H2-T24 Histocompatibility 2, T region locus 24 in Mus musculus [F8VQG4]

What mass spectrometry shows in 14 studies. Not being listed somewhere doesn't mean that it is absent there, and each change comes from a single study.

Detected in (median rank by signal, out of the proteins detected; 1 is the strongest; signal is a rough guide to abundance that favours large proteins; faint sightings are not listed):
kidney glomerulus: #3200 of 8800 (1 study)
lung neutrophils: #2600 of 3800 (1 study)
spleen: #3900 of 7600 (2 studies, 2200 to 5500)
blood myeloid cells: #3600 of 6000 (1 study)
lung: #3800 of 6400 (2 studies, 3700 to 3800)
bone marrow: #4100 of 7600 (2 studies, 2700 to 5500)
forearm bone: #4200 of 6400 (1 study)

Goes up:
LPS (10 ng/ml, 24 h) vs untreated, in bone marrow-derived macrophages differentiated in vitro with M-CSF from C57BL/6J mice: 4.2x (n=4)
Slc6a6 (TauT) knockout vs wild type, in Lin-negative leukemia stem cells sorted from spleens of leukemic mice: 1.6x (n=5)
HCC recurrence vs no recurrence, in distant normal liver tissue of mice with hepatocellular carcinoma: 2.8x (n=7)
LPS (100 ng/ml, 24 h) vs untrained, in macrophages differentiated in culture from mouse Hoxb8 progenitors with M-CSF: quantified only in LPS (n=4)
IgE and IL-4 vs untreated, in cultured primary mouse mast cells: 2x (n=4)

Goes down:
LPS plus dexamethasone vs LPS alone (24 h), in bone marrow-derived macrophages differentiated in vitro with M-CSF from C57BL/6J mice: 1.5x (n=4)
Psmb7 knockout vs ROSA control knockout, both stimulated with LPS, in RAW264.7-Dox-Cas9 mouse macrophage cells with Cas9 induced by doxycycline: 1.9x (n=3)